Title: NCU08960 – 60S acidic ribosomal protein P1, Neurospora crassa [Q7S796]

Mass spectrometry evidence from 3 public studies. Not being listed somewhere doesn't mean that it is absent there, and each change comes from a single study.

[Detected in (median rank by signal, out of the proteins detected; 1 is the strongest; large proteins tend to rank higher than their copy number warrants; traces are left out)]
  cultured cells  no. 440 of 3200 (2 studies, 370 to 520)
  mycelium  no. 1600 of 3600 (1 study)
  conidia  no. 1800 of 3600 (1 study)